Proteasome 26S subunit, non-ATPase 12 (PSMD12), Equus caballus

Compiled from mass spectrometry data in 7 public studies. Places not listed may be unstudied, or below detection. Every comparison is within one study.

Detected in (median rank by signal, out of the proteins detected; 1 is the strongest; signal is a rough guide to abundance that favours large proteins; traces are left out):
- myofibroblasts [no. 660 of 3200 (1 study)]
- right ventricle [no. 1300 of 4600 (1 study)]
- endometrium [no. 970 of 2000 (1 study)]
- superficial digital flexor tendon [no. 1500 of 4600 (1 study)]
- deep digital flexor tendon [no. 1400 of 3900 (1 study)]
- common digital extensor tendon [no. 1500 of 3800 (1 study)]
- right atrium [no. 1600 of 3900 (2 studies, 1100 to 2000)]
- left ventricle [no. 1600 of 3600 (2 studies, 1300 to 1900)]
- left atrium [no. 1500 of 3100 (3 studies, 1200 to 1900)]
- articular cartilage [no. 1700 of 3000 (1 study)]